Pseudomonas putida thiO – Glycine oxidase

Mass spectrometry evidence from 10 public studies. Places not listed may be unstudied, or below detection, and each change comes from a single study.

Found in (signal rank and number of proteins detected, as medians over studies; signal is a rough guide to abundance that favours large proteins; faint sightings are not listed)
• cultured cells | #1100 of 2100 (10 studies, middle half 1000 to 1500)

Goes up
• evolved strain LSM1 vs parental strain JE3692, both in glucose minimal medium, in cells of engineered Pseudomonas putida KT2440 strains: 1.9-fold (n=4)

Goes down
• p-coumarate added to D-alanine and L-malate vs D-alanine and L-malate alone, in engineered Pseudomonas putida KT2440 strain grown in M9 minimal medium: 1.6-fold (n=3)
• isoprenol vs no isoprenol, in Pseudomonas putida KT2440 strain HGL0638 cultured in M9 glucose medium: 2-fold (n=3)
• 48 h vs 8 h in tubes, in Pseudomonas putida KT2440 engineered strain 2595: 2.6-fold (n=3)